Tc00.1047053508547.180 MPN domain-containing protein, Trypanosoma cruzi

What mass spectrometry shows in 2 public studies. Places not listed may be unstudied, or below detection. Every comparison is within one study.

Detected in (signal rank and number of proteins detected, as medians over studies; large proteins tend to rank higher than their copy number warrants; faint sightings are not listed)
- epimastigotes: #640 of 7500 (1 study)
- trypomastigotes: #520 of 3400 (1 study)
- amastigotes: #670 of 4700 (1 study)
- cultured cells: #840 of 1900 (1 study)